TXNDC5 Uncharacterized protein, Gallus gallus

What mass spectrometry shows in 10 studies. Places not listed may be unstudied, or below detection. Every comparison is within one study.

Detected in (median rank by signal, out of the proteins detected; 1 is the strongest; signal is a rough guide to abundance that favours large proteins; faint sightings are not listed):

- embryonic fibroblasts	no. 140 of 2300 (1 study)
- chondrogenic micromass culture	no. 260 of 5900 (1 study)
- DT40 cells	no. 340 of 5100 (2 studies, 300 to 390)
- bursa of Fabricius (Gallus gallus with Reticuloendotheliosis virus)	no. 550 of 5600 (1 study)
- midbrain	no. 730 of 5800 (1 study)
- brain	no. 960 of 6300 (1 study)
- liver	no. 720 of 3300 (2 studies, 500 to 930)
- skeletal muscle	no. 430 of 1000 (1 study)

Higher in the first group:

- day 6 vs day 1 of chondrogenic culture — chondrogenic micromass cultures from chicken embryonic limb bud chondroprogenitor cells — 2× (n=3)

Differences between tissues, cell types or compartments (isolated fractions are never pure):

- migrasomes (collagen) vs cell body — Gallus gallus embryo cells — 3.5× higher (n=3)
- migrasomes (trypsin) vs cell body — Gallus gallus embryo cells — 4.1× higher (n=2)